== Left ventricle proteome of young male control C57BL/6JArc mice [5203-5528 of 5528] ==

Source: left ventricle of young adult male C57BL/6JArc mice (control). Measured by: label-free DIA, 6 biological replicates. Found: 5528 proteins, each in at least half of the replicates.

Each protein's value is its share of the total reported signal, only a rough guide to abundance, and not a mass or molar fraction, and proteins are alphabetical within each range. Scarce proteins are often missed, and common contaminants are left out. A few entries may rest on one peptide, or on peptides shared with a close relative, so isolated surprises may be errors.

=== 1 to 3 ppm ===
- Abca6, ATP-binding cassette sub-family A member 6 [Q8K441]
- Abca7, ATP-binding cassette sub-family A member 7 [Q91V24]
- Alkbh5, RNA demethylase ALKBH5 [Q3TSG4]
- App, Amyloid-beta precursor protein [P12023]
- Armh3, Armadillo-like helical domain-containing protein 3 [Q6PD19]
- Arsa, Arylsulfatase A [P50428]
- Asap2, Arf-GAP with SH3 domain, ANK repeat and PH domain-containing protein 2 [Q7SIG6]
- Asb10, Ankyrin repeat and SOCS box protein 10 [Q91ZT7]
- Atat1, Alpha-tubulin N-acetyltransferase 1 [Q8K341]
- Atp2c1, Calcium-transporting ATPase type 2C member 1 [Q80XR2]
- Camsap1, Calmodulin-regulated spectrin-associated protein 1 [A2AHC3]
- Cant1, Soluble calcium-activated nucleotidase 1 [Q8VCF1]
- Cd44, CD44 antigen [P15379]
- Cdk6, Cyclin-dependent kinase 6 [Q64261]
- Cdk9, Cyclin-dependent kinase 9 [Q99J95]
- Clec2d, C-type lectin domain family 2 member D [Q91V08]
- Cmc4, Cx9C motif-containing protein 4 [Q61908]
- Commd4, COMM domain-containing protein 4 [Q9CQ02]
- Cpsf3, Cleavage and polyadenylation specificity factor subunit 3 [Q9QXK7]
- Ddhd2, Triacylglycerol hydrolase DDHD2 [Q80Y98]
- Dmxl1, DmX-like protein 1 [Q6PNC0]
- Dnajc21, DnaJ homolog subfamily C member 21 [E9Q8D0]
- Dpf2, Zinc finger protein ubi-d4 [Q61103]
- Dph1, 2-(3-amino-3-carboxypropyl)histidine synthase subunit 1 [Q5NCQ5]
- Dusp22, Dual specificity protein phosphatase 22 [Q99N11]
- Emg1, Ribosomal RNA small subunit methyltransferase NEP1 [O35130]
- Emilin1, EMILIN-1 [Q99K41]
- Eogt, EGF domain-specific O-linked N-acetylglucosamine transferase [Q8BYW9]
- Fbxl20, F-box/LRR-repeat protein 20 [Q9CZV8]
- Fbxo21, F-box only protein 21 [Q8VDH1]
- Fuom, Fucose mutarotase [Q8R2K1]
- Gemin5, Gem-associated protein 5 [Q8BX17]
- Klhdc4, Kelch domain-containing protein 4 [Q921I2]
- Micu2, Calcium uptake protein 2, mitochondrial [Q8CD10]
- Mreg, Melanoregulin [Q6NVG5]
- Myl6b, Myosin light chain 6B [Q8CI43]
- Ncdn, Neurochondrin [Q9Z0E0]
- Nckipsd, NCK-interacting protein with SH3 domain [Q9ESJ4]
- Nf2, Merlin [P46662]
- Nop2, 28S rRNA (cytosine-C(5))-methyltransferase [Q922K7]
- Nudt16l1, Tudor-interacting repair regulator protein [Q8VHN8]
- P33monox, Putative monooxygenase p33MONOX [Q9DBN4]
- Pold1, DNA polymerase delta catalytic subunit [P52431]
- Ppp4r3a, Serine/threonine-protein phosphatase 4 regulatory subunit 3A [Q6P2K6]
- Prmt3, Protein arginine N-methyltransferase 3 [Q922H1]
- Psat1, Phosphoserine aminotransferase [Q99K85]
- Rasa3, Ras GTPase-activating protein 3 [Q60790]
- Rfc3, Replication factor C subunit 3 [Q8R323]
- Rusc1, AP-4 complex accessory subunit RUSC1 [Q8BG26]
- Scaf8, SR-related and CTD-associated factor 8 [Q6DID3]
- Sdr16c5, Epidermal retinol dehydrogenase 2 [Q7TQA3]
- Serpina7, Thyroxine-binding globulin [P61939]
- Sgpp1, Sphingosine-1-phosphate phosphatase 1 [Q9JI99]
- Snrpe, Small nuclear ribonucleoprotein E [P62305]
- Sparcl1, SPARC-like protein 1 [P70663]
- Sptlc1, Serine palmitoyltransferase 1 [O35704]
- Sting1, Stimulator of interferon genes protein [Q3TBT3]
- Sulf2, Extracellular sulfatase Sulf-2 [Q8CFG0]
- Taf7, Transcription initiation factor TFIID subunit 7 [Q9R1C0]
- Thap11, THAP domain-containing protein 11 [Q9JJD0]
- Tle5, TLE family member 5 [P63002]
- Tmem102, Transmembrane protein 102 [Q3UPR7]
- Tmem254, Transmembrane protein 254 [P0DN89]
- Tpd52l1, Tumor protein D53 [O54818]
- Tprkb, EKC/KEOPS complex subunit Tprkb [Q8QZZ7]
- Tram1, Translocating chain-associated membrane protein 1 [Q91V04]
- Trmt1l, tRNA (guanine(27)-N(2))-dimethyltransferase [A2RSY6]
- Trmt2a, tRNA (uracil-5-)-methyltransferase homolog A [Q8BNV1]
- Tssc4, U5 small nuclear ribonucleoprotein TSSC4 [Q9JHE7]
- Ulk3, Serine/threonine-protein kinase ULK3 [Q3U3Q1]
- Wbp4, WW domain-binding protein 4 [Q61048]
- Wdr41, WD repeat-containing protein 41 [Q3UDP0]

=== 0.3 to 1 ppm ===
- Abca8b, ABC-type organic anion transporter ABCA8B [Q8K440]
- Abcg2, Broad substrate specificity ATP-binding cassette transporter ABCG2 [Q7TMS5]
- Abi3, ABI gene family member 3 [Q8BYZ1]
- Ackr3, Atypical chemokine receptor 3 [P56485]
- Adam15, Disintegrin and metalloproteinase domain-containing protein 15 [O88839]
- Adam9, Disintegrin and metalloproteinase domain-containing protein 9 [Q61072]
- Adnp, Activity-dependent neuroprotector homeobox protein [Q9Z103]
- Akap10, A-kinase anchor protein 10, mitochondrial [O88845]
- Alg1, Chitobiosyldiphosphodolichol beta-mannosyltransferase [Q921Q3]
- Alg11, GDP-Man:Man(3)GlcNAc(2)-PP-Dol alpha-1,2-mannosyltransferase [Q3TZM9]
- Alg13, UDP-N-acetylglucosamine transferase subunit ALG13 [Q9D8C3]
- Alg14, UDP-N-acetylglucosamine transferase subunit ALG14 [Q9D081]
- Amy1, Alpha-amylase 1 [P00687]
- Ankrd44, Serine/threonine-protein phosphatase 6 regulatory ankyrin repeat subunit B [B2RXR6]
- Apba3, Amyloid-beta A4 precursor protein-binding family A member 3 [O88888]
- Apbb2, Amyloid beta precursor protein binding family B member 2 [Q9DBR4]
- Aph1a, Gamma-secretase subunit APH-1A [Q8BVF7]
- Aqr, RNA helicase aquarius [Q8CFQ3]
- Arap1, Arf-GAP with Rho-GAP domain, ANK repeat and PH domain-containing protein 1 [Q4LDD4]
- Arfgap3, ADP-ribosylation factor GTPase-activating protein 3 [Q9D8S3]
- Arl15, ADP-ribosylation factor-like protein 15 [Q8BGR6]
- Asb11, Ankyrin repeat and SOCS box protein 11 [Q9CQ31]
- Asf1a, Histone chaperone ASF1A [Q9CQE6]
- Atg13, Autophagy-related protein 13 [Q91YI1]
- Atp1a3, Sodium/potassium-transporting ATPase subunit alpha-3 [Q6PIC6]
- Atp23, Mitochondrial inner membrane protease ATP23 homolog [Q9CWQ3]
- Atrx, Transcriptional regulator ATRX [Q61687]
- B3gat3, Galactosylgalactosylxylosylprotein 3-beta-glucuronosyltransferase 3 [P58158]
- Basp1, Brain acid soluble protein 1 [Q91XV3]
- Bcar1, Breast cancer anti-estrogen resistance protein 1 [Q61140]
- Becn1, Beclin-1 [O88597]
- Bin2, Bridging integrator 2 [D3Z6Q9]
- Bysl, Bystin [O54825]
- C2cd2, C2 domain-containing protein 2 [E9Q3C1]
- C2cd2l, Phospholipid transfer protein C2CD2L [Q80X80]
- C2cd5, C2 domain-containing protein 5 [Q7TPS5]
- C5ar1, C5a anaphylatoxin chemotactic receptor 1 [P30993]
- Camlg, Guided entry of tail-anchored proteins factor CAMLG [P49070]
- Casp9, Caspase-9 [Q8C3Q9]
- Ccdc12, Coiled-coil domain-containing protein 12 [Q8R344]
- Ccdc85c, Coiled-coil domain-containing protein 85C [E9Q6B2]
- Ccdc91, Coiled-coil domain-containing protein 91 [Q9D8L5]
- Cemip2, Cell surface hyaluronidase [Q5FWI3]
- Cep170, Centrosomal protein of 170 kDa [Q6A065]
- Ces3a, Carboxylesterase 3A [Q63880]
- Cetn3, Centrin-3 [O35648]
- Cgnl1, Cingulin-like protein 1 [Q6AW69]
- Chmp4c, Charged multivesicular body protein 4c [Q9D7F7]
- Col14a1, Collagen alpha-1(XIV) chain [Q80X19]
- Col3a1, Collagen alpha-1(III) chain [P08121]
- Crppa, D-ribitol-5-phosphate cytidylyltransferase [Q5RJG7]
- Csf1r, Macrophage colony-stimulating factor 1 receptor [P09581]
- Cstf1, Cleavage stimulation factor subunit 1 [Q99LC2]
- Ctbs, Di-N-acetylchitobiase [Q8R242]
- Ctif, CBP80/20-dependent translation initiation factor [Q6PEE2]
- Ctnna2, Catenin alpha-2 [Q61301]
- Cwf19l1, CWF19-like protein 1 [Q8CI33]
- Cyfip2, Cytoplasmic FMR1-interacting protein 2 [Q5SQX6]
- Daglb, Diacylglycerol lipase-beta [Q91WC9]
- Ddx20, Probable ATP-dependent RNA helicase DDX20 [Q9JJY4]
- Ddx47, Probable ATP-dependent RNA helicase DDX47 [Q9CWX9]
- Deptor, DEP domain-containing mTOR-interacting protein [Q570Y9]
- Dipk2a, Divergent protein kinase domain 2A [Q3USZ8]
- Dmap1, DNA methyltransferase 1-associated protein 1 [Q9JI44]
- Dmxl2, DmX-like protein 2 [Q8BPN8]
- Dnaaf10, Dynein axonemal assembly factor 10 [Q8BGF3]
- Dnph1, 5-hydroxymethyl-dUMP N-hydrolase [Q80VJ3]
- Dock7, Dedicator of cytokinesis protein 7 [Q8R1A4]
- Dph6, Diphthine--ammonia ligase [Q9CQ28]
- Dync2i2, Cytoplasmic dynein 2 intermediate chain 2 [Q5U4F6]
- Ecd, Protein ecdysoneless homolog [Q9CS74]
- Eepd1, Endonuclease/exonuclease/phosphatase family domain-containing protein 1 [Q3TGW2]
- Efr3b, Protein EFR3 homolog B [Q6ZQ18]
- Elp2, Elongator complex protein 2 [Q91WG4]
- Elp6, Elongator complex protein 6 [Q8BK75]
- F8a1, 40-kDa huntingtin-associated protein [Q00558]
- Fam114a1, Protein Noxp20 [Q9D281]
- Fam120b, Constitutive coactivator of peroxisome proliferator-activated receptor gamma [Q6RI63]
- Fas, Tumor necrosis factor receptor superfamily member 6 [P25446]
- Fbn2, Fibrillin-2 [Q61555]
- Fer, Tyrosine-protein kinase Fer [P70451]
- Fgd4, FYVE, RhoGEF and PH domain-containing protein 4 [Q91ZT5]
- Fgd5, FYVE, RhoGEF and PH domain-containing protein 5 [Q80UZ0]
- Fgf13, Fibroblast growth factor 13 [P70377]
- Fhip2a, FHF complex subunit HOOK interacting protein 2A [Q8CDM8]
- Fibp, Acidic fibroblast growth factor intracellular-binding protein [Q9JI19]
- Fkbp1b, Peptidyl-prolyl cis-trans isomerase FKBP1B [Q9Z2I2]
- Folr2, Folate receptor beta [Q05685]
- G6pc3, Glucose-6-phosphatase 3 [Q6NSQ9]
- Gabarap, Gamma-aminobutyric acid receptor-associated protein [Q9DCD6]
- Gak, Cyclin-G-associated kinase [Q99KY4]
- Gga3, ADP-ribosylation factor-binding protein GGA3 [Q8BMI3]
- Gnb5, Guanine nucleotide-binding protein subunit beta-5 [P62881]
- Gnl3, Guanine nucleotide-binding protein-like 3 [Q8CI11]
- Golim4, Golgi integral membrane protein 4 [Q8BXA1]
- Gpr107, Protein GPR107 [Q8BUV8]
- Gtf2b, Transcription initiation factor IIB [P62915]
- Gtf3c1, General transcription factor 3C polypeptide 1 [Q8K284]
- H2-Q7, H-2 class I histocompatibility antigen, Q7 alpha chain [P14429]
- H2-Q8, H-2 class I histocompatibility antigen, Q8 alpha chain [P14430]
- Haao, 3-hydroxyanthranilate 3,4-dioxygenase [Q78JT3]
- Hexim1, Protein HEXIM1 [Q8R409]
- Hlcs, Biotin--protein ligase [Q920N2]
- Ifit2, Interferon-induced protein with tetratricopeptide repeats 2 [Q64112]
- Ifitm2, Interferon-induced transmembrane protein 2 [Q99J93]
- Igsf1, Immunoglobulin superfamily member 1 [Q7TQA1]
- Ilkap, Integrin-linked kinase-associated serine/threonine phosphatase 2C [Q8R0F6]
- Impdh1, Inosine-5'-monophosphate dehydrogenase 1 [P50096]
- Inpp5b, Type II inositol 1,4,5-trisphosphate 5-phosphatase [Q8K337]
- Ints3, Integrator complex subunit 3 [Q7TPD0]
- Irf2bp2, Interferon regulatory factor 2-binding protein 2 [E9Q1P8]
- Itga9, Integrin alpha-9 [B8JK39]
- Jtb, Protein JTB [O88824]
- Kdsr, 3-ketodihydrosphingosine reductase [Q6GV12]
- Llgl2, LLGL scribble cell polarity complex component 2 [Q3TJ91]
- Lrch3, DISP complex protein LRCH3 [Q8BVU0]
- Lrmda, Leucine-rich melanocyte differentiation-associated protein [Q9D9B4]
- Luc7l, Putative RNA-binding protein Luc7-like 1 [Q9CYI4]
- Lynx1, Ly-6/neurotoxin-like protein 1 [P0DP60]
- Map4k2, Mitogen-activated protein kinase kinase kinase kinase 2 [Q61161]
- Map4k3, Mitogen-activated protein kinase kinase kinase kinase 3 [Q99JP0]
- Mbd1, Methyl-CpG-binding domain protein 1 [Q9Z2E2]
- Mcrip1, Mapk-regulated corepressor-interacting protein 1 [Q3UGS4]
- Mettl13, eEF1A lysine and N-terminal methyltransferase [Q91YR5]
- Mfsd6, Major facilitator superfamily domain-containing protein 6 [Q8CBH5]
- Mgmt, Methylated-DNA--protein-cysteine methyltransferase [P26187]
- Mgp, Matrix Gla protein [P19788]
- Minpp1, Multiple inositol polyphosphate phosphatase 1 [Q9Z2L6]
- Mme, Neprilysin [Q61391]
- Morf4l1, Mortality factor 4-like protein 1 [P60762]
- Mospd2, Motile sperm domain-containing protein 2 [Q9CWP6]
- Mrpl52, Large ribosomal subunit protein mL52 [Q9D0Y8]
- Msto1, Protein misato homolog 1 [Q2YDW2]
- Nbea, Neurobeachin [Q9EPN1]
- Ncald, Neurocalcin-delta [Q91X97]
- Nefl, Neurofilament light polypeptide [P08551]
- Nelfb, Negative elongation factor B [Q8C4Y3]
- Nelfcd, Negative elongation factor D [Q922L6]
- Nelfe, Negative elongation factor E [P19426]
- Nf1, Neurofibromin [Q04690]
- Nob1, RNA-binding protein NOB1 [Q8BW10]
- Nucb2, Nucleobindin-2 [P81117]
- Osbpl10, Oxysterol-binding protein-related protein 10 [S4R1M9]
- Osbpl6, Oxysterol-binding protein-related protein 6 [Q8BXR9]
- P01665, Ig kappa chain V-III region PC 7043
- Pals1, Protein PALS1 [Q9JLB2]
- Pank2, Pantothenate kinase 2, mitochondrial [Q7M753]
- Papola, Poly(A) polymerase alpha [Q61183]
- Parn, Poly(A)-specific ribonuclease PARN [Q8VDG3]
- Parp14, Protein mono-ADP-ribosyltransferase PARP14 [Q2EMV9]
- Pawr, PRKC apoptosis WT1 regulator protein [Q925B0]
- Pdxp, Chronophin [P60487]
- Pgap1, GPI inositol-deacylase [Q3UUQ7]
- Phip, PH-interacting protein [Q8VDD9]
- Pik3ip1, Phosphoinositide-3-kinase-interacting protein 1 [Q7TMJ8]
- Pik3r4, Phosphoinositide 3-kinase regulatory subunit 4 [Q8VD65]
- Pip5k1a, Phosphatidylinositol 4-phosphate 5-kinase type-1 alpha [P70182]
- Pla2g12a, Group XIIA secretory phospholipase A2 [Q9EPR2]
- Plxna2, Plexin-A2 [P70207]
- Poldip3, Polymerase delta-interacting protein 3 [Q8BG81]
- Polr1c, DNA-directed RNA polymerases I and III subunit RPAC1 [P52432]
- Prkcq, Protein kinase C theta type [Q02111]
- Pros1, Vitamin K-dependent protein S [Q08761]
- Proz, Vitamin K-dependent protein Z [Q9CQW3]
- Prpf38a, Pre-mRNA-splicing factor 38A [Q4FK66]
- Ptprc, Receptor-type tyrosine-protein phosphatase C [P06800]
- Q80WR5, UPF0688 protein C1orf174 homolog
- Qsox2, Sulfhydryl oxidase 2 [Q3TMX7]
- R3hcc1, R3H and coiled-coil domain-containing protein 1 [Q8BSI6]
- Rab31, Ras-related protein Rab-31 [Q921E2]
- Rab32, Ras-related protein Rab-32 [Q9CZE3]
- Rb1cc1, RB1-inducible coiled-coil protein 1 [Q9ESK9]
- Rbm10, RNA-binding protein 10 [Q99KG3]
- Rbm22, Pre-mRNA-splicing factor RBM22 [Q8BHS3]
- Renbp, N-acylglucosamine 2-epimerase [P82343]
- Rhag, Ammonium transporter Rh type A [Q9QUT0]
- Riox2, Ribosomal oxygenase 2 [Q8CD15]
- Rnf170, E3 ubiquitin-protein ligase RNF170 [Q8CBG9]
- Rpl22l1, Ribosomal protein eL22-like 1 [Q9D7S7]
- Rps6ka4, Ribosomal protein S6 kinase alpha-4 [Q9Z2B9]
- Rrp12, RRP12-like protein [Q6P5B0]
- Sh3bp1, SH3 domain-binding protein 1 [P55194]
- Sharpin, Sharpin [Q91WA6]
- Shroom3, Protein Shroom3 [Q9QXN0]
- Slc25a33, Solute carrier family 25 member 33 [Q3TZX3]
- Slc30a1, Proton-coupled zinc antiporter SLC30A1 [Q60738]
- Snx16, Sorting nexin-16 [Q8C080]
- Sorcs2, VPS10 domain-containing receptor SorCS2 [Q9EPR5]
- Sptlc2, Serine palmitoyltransferase 2 [P97363]
- Srd5a3, Polyprenal reductase [Q9WUP4]
- Srr, Serine racemase [Q9QZX7]
- Stk11ip, Serine/threonine-protein kinase 11-interacting protein [Q3TAA7]
- Stn1, CST complex subunit STN1 [Q8K2X3]
- Stx2, Syntaxin-2 [Q00262]
- Stx5, Syntaxin-5 [Q8K1E0]
- Sumf2, Inactive C-alpha-formylglycine-generating enzyme 2 [Q8BPG6]
- Tbc1d10a, TBC1 domain family member 10A [P58802]
- Tbl1x, F-box-like/WD repeat-containing protein TBL1X [Q9QXE7]
- Tdp2, Tyrosyl-DNA phosphodiesterase 2 [Q9JJX7]
- Tek, Angiopoietin-1 receptor [Q02858]
- Tfec, Transcription factor EC [Q9WTW4]
- Th, Tyrosine 3-monooxygenase [P24529]
- Thoc3, THO complex subunit 3 [Q8VE80]
- Thoc7, THO complex subunit 7 homolog [Q7TMY4]
- Thrsp, Thyroid hormone-inducible hepatic protein [Q62264]
- Thumpd3, tRNA (guanine(6)-N(2))-methyltransferase THUMP3 [P97770]
- Tmed3, Transmembrane emp24 domain-containing protein 3 [Q78IS1]
- Tmem147, BOS complex subunit TMEM147 [Q9CQG6]
- Tmem222, Transmembrane protein 222 [Q8BVA2]
- Tnik, Traf2 and NCK-interacting protein kinase [P83510]
- Tpsb2, Tryptase beta-2 [P21845]
- Tradd, Tumor necrosis factor receptor type 1-associated DEATH domain protein [Q3U0V2]
- Trappc13, Trafficking protein particle complex subunit 13 [Q3TIR1]
- Ttc5, Tetratricopeptide repeat protein 5 [Q99LG4]
- Ttl, Tubulin--tyrosine ligase [P38585]
- Ube2a, Ubiquitin-conjugating enzyme E2 A [Q9Z255]
- Ubxn2a, UBX domain-containing protein 2A [Q99KJ0]
- Ulk1, Serine/threonine-protein kinase ULK1 [O70405]
- Ushbp1, Harmonin-binding protein USHBP1 [Q8R370]
- Usp16, Ubiquitin carboxyl-terminal hydrolase 16 [Q99LG0]
- Vamp4, Vesicle-associated membrane protein 4 [O70480]
- Vps41, Vacuolar protein sorting-associated protein 41 homolog [Q5KU39]
- Wdr11, WD repeat-containing protein 11 [Q8K1X1]
- Wdr59, GATOR2 complex protein WDR59 [Q8C0M0]
- Wdr81, WD repeat-containing protein 81 [Q5ND34]
- Yipf6, Protein YIPF6 [Q8BR70]
- Zfyve16, Zinc finger FYVE domain-containing protein 16 [Q80U44]
- Zhx2, Zinc fingers and homeoboxes protein 2 [Q8C0C0]
- Znrf2, E3 ubiquitin-protein ligase ZNRF2 [Q71FD5]

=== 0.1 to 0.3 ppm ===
- Abi2, Abl interactor 2 [P62484]
- Adamtsl4, ADAMTS-like protein 4 [Q80T21]
- Cacul1, CDK2-associated and cullin domain-containing protein 1 [Q8R0X2]
- Cth, Cystathionine gamma-lyase [Q8VCN5]
- Emcn, Endomucin [Q9R0H2]
- Gimap8, GTPase IMAP family member 8 [Q75N62]
- Higd2a, HIG1 domain family member 2A [Q9CQJ1]
- Itprid2, Protein ITPRID2 [Q922B9]
- Kcnt1, Potassium channel subfamily T member 1 [Q6ZPR4]
- Mitf, Microphthalmia-associated transcription factor [Q08874]
- Mpp2, MAGUK p55 subfamily member 2 [Q9WV34]
- Nfkbib, NF-kappa-B inhibitor beta [Q60778]
- Polr2m, DNA-directed RNA polymerase II subunit GRINL1A [Q6P6I6]
- Pom121, Nuclear envelope pore membrane protein POM 121 [Q8K3Z9]
- Ppil2, RING-type E3 ubiquitin-protein ligase PPIL2 [Q9D787]
- Rchy1, RING finger and CHY zinc finger domain-containing protein 1 [Q9CR50]
- Sash1, SAM and SH3 domain-containing protein 1 [P59808]
- Sfr1, Swi5-dependent recombination DNA repair protein 1 homolog [Q8BP27]
- Slc7a6os, Probable RNA polymerase II nuclear localization protein SLC7A6OS [Q7TPE5]
- Tbc1d20, TBC1 domain family member 20 [Q9D9I4]
- Tmf1, TATA element modulatory factor [B9EKI3]
- Tmsb4x, Thymosin beta-4 [P20065]
- Ttc32, Tetratricopeptide repeat protein 32 [Q9DAC7]
- Yipf5, Protein YIPF5 [Q9EQQ2]
- Znf598, E3 ubiquitin-protein ligase ZNF598 [Q80YR4]